== G-protein coupled receptor (AP22.38) in Arabidopsis thaliana [F4JPQ4] ==

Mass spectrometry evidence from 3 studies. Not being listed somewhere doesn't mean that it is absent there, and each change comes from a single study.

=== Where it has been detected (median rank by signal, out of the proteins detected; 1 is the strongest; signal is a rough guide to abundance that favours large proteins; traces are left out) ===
- seed — rank 2200 of 7800 (1 study)
- whole plant — rank 6900 of 10000 (1 study)

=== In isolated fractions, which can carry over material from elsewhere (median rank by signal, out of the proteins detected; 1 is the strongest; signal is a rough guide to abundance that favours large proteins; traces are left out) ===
- seed, polysomes — rank 1200 of 5300 (1 study)
- seed, monosomes — rank 1800 of 6300 (1 study)